Title: Sus scrofa Protein kinase AMP-activated non-catalytic subunit gamma 2 (PRKAG2)

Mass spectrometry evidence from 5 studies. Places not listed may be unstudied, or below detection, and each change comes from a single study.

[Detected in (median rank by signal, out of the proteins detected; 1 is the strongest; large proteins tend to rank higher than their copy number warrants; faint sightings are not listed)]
* pituitary gland [rank 1800 of 6400 (1 study)]
* left atrium [rank 2000 of 5200 (1 study)]
* caudate nucleus [rank 2100 of 5100 (1 study)]
* right atrium [rank 2100 of 5200 (1 study)]
* heart [rank 1600 of 2400 (1 study)]
* longissimus dorsi muscle [rank 3000 of 5100 (1 study)]
* cerebral cortex [rank 3000 of 4600 (1 study)]

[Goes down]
* 6 months vs 0 months old, small-body Lijiang pigs [longissimus dorsi muscle of small-body Lijiang pigs]: 1.7-fold (n=3)

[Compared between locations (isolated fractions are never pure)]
* left atrium vs left ventricle [heart tissue biopsies of pigs]: 21-fold higher (n=3)